# Mus musculus Diacylglycerol O-acyltransferase 2 (Dgat2) [Q9DCV3]

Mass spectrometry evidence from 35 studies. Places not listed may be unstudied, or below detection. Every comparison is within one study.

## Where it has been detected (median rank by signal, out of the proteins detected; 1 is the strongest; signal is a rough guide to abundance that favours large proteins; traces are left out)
* heart left ventricle: rank 2400 of 5000 (1 study)
* paw skin: rank 2900 of 6900 (2 studies)
* cardiomyocytes: rank 3000 of 5800 (2 studies, 2700 to 3300)
* epididymal white adipose tissue: rank 3400 of 6700 (2 studies, 3000 to 3800)
* visceral adipose tissue: rank 3900 of 8700 (1 study)
* heart: rank 3300 of 5400 (2 studies)
* subcutaneous adipose tissue: rank 4300 of 8700 (1 study)
* liver: rank 3600 of 5900 (15 studies, middle half 2700 to 4000)
* brown adipose tissue: rank 3200 of 4700 (5 studies, 2700 to 4000)
* adipose tissue: rank 3900 of 6500 (1 study)
* gonadal adipose tissue: rank 4000 of 6400 (1 study)
* gonadal white adipocytes: rank 4400 of 7600 (1 study)
* subcutaneous white adipose tissue: rank 3900 of 6100 (3 studies, 2600 to 4200)

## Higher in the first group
* liver of mice; CDAHFD vs regular chow: 1.8x (n=6)
* cytoplasmic fraction of livers from 3-month-old C57BL/6 mice; p62 T352A knock-in vs p62 wild type, both with hepatocyte Atg7 knockout: 2.2x
* subcutaneous white adipose tissue of male C57BL/6J mice; cold (5 °C) vs thermoneutral (30 °C), 3 weeks: 1.5x (n=5)

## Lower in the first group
* livers of adult female mice after 24 h fasting; hepatocyte Tsc1 knockout with RagA GTP vs wild type: 1.3x (n=4)
* cytoplasmic fraction of livers from 3-month-old C57BL/6 mice; hepatocyte-specific Atg7 knockout vs control: 3.4x
* cytoplasmic fraction of livers from 3-month-old C57BL/6 mice; hepatocyte Atg7 knockout with p62 S351A vs control: 2x
* liver of adult male CD2F1 mice; C26 tumour-bearing cachexia vs PBS control, both vehicle-treated: 1.7x (n=4)
* liver of mice; high-fat diet vs normal chow diet: 1.5x (n=8)
* testes of adult mice; Mov10l1 conditional knockout vs littermate control: quantified only in Control (n=5)
* testis of six-week-old male C57 mice; NHWD870 (4 mg/kg, 3 weeks) vs untreated: 1.8x (n=3)